AGPAT5, 1-acylglycerol-3-phosphate O-acyltransferase 5 in Sus scrofa [B8XTR3]

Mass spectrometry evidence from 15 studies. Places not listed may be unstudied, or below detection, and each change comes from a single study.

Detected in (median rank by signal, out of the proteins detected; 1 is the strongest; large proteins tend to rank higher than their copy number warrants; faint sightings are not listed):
- anterior pituitary cells | rank 790 of 6400 (1 study)
- longissimus dorsi muscle | rank 1400 of 5100 (1 study)
- caudate nucleus | rank 1900 of 5100 (1 study)
- left atrium | rank 1900 of 5200 (1 study)
- right atrium | rank 1900 of 5200 (1 study)
- heart | rank 1300 of 2400 (1 study)
- granulosa cells | rank 1900 of 3700 (2 studies, 1600 to 2100)
- skeletal muscle | rank 1800 of 3000 (1 study)
- pancreas | rank 2800 of 6500 (2 studies, 1400 to 4100)
- right ventricle | rank 2500 of 5000 (1 study)
- kidney | rank 2100 of 3300 (1 study)
- pancreatic ductal organoids | rank 3400 of 8300 (1 study)
- lung | rank 3100 of 6100 (1 study)
- left ventricle | rank 2900 of 5000 (1 study)
- cerebral cortex | rank 2800 of 4600 (1 study)
- lung | rank 3100 of 4600 (1 study)

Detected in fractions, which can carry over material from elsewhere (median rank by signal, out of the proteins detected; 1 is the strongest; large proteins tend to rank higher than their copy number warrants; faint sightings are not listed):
- gastric parietal cells, tubulovesicles | rank 640 of 2400 (1 study)